## SNX3 – Sorting nexin-3, Sus scrofa

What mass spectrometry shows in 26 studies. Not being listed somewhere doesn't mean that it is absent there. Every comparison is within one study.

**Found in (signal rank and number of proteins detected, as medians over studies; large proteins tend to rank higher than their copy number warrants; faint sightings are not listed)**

granulosa cells — rank 640 of 3700 (2 studies)
airway leukocytes — rank 570 of 2400 (1 study)
lung — rank 860 of 4600 (1 study)
vocal fold — rank 540 of 1600 (1 study)
heart left ventricle — rank 720 of 2400 (2 studies, 540 to 900)
liver — rank 1100 of 5600 (1 study)
lung — rank 980 of 4200 (2 studies, 770 to 1200)
left atrium — rank 1100 of 5200 (1 study)
longissimus dorsi muscle — rank 1100 of 5100 (1 study)
cerebral cortex — rank 1000 of 4600 (1 study)
distal colon — rank 960 of 3200 (1 study)
right atrium — rank 1200 of 5200 (1 study)
left ventricle — rank 1200 of 5000 (1 study)
pancreatic ductal organoids — rank 1600 of 8300 (1 study)
caudate nucleus — rank 1300 of 5100 (1 study)
anterior pituitary cells — rank 1500 of 6400 (1 study)
right ventricle — rank 1300 of 5000 (1 study)
lung lower lobe — rank 1100 of 3200 (1 study)
peripheral blood mononuclear cells — rank 1100 of 2800 (1 study)
skeletal muscle — rank 1100 of 3000 (1 study)
lung upper lobe — rank 1100 of 2900 (1 study)
endometrium — rank 1500 of 5100 (1 study)
duodenum — rank 1300 of 3500 (1 study)
kidney — rank 1400 of 3300 (1 study)
jejunum — rank 1400 of 3500 (1 study)
IPEC-J2 cells (Sus scrofa with Salmonella enterica) — rank 1200 of 2100 (1 study)
pancreas — rank 2100 of 6500 (2 studies)
stomach pylorus — rank 1600 of 3000 (1 study)
heart — rank 1400 of 2400 (1 study)
breast — rank 1400 of 2200 (1 study)
cecum — rank 1900 of 3500 (1 study)
ileum — rank 2200 of 3300 (1 study)
proximal colon — rank 2400 of 3500 (1 study)
pituitary gland — rank 3500 of 6400 (1 study)